## Epoxide hydrolase 2 (PF3D7_1401300) in Plasmodium falciparum

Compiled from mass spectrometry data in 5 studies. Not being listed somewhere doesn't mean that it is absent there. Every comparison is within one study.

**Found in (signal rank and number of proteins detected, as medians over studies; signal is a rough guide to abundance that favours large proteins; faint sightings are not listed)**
gametocytes: #1500 of 4300 (1 study)
stage V gametocytes: #1500 of 2300 (1 study)
asexual blood stage (Plasmodium falciparum with Homo sapiens): #2600 of 5900 (1 study)
cultured cells: #2300 of 3800 (2 studies, 2200 to 2400)

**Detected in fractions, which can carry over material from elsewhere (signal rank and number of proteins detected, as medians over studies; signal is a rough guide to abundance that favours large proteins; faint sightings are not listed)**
gametocytes, 25-35% sucrose fraction: #340 of 1600 (1 study)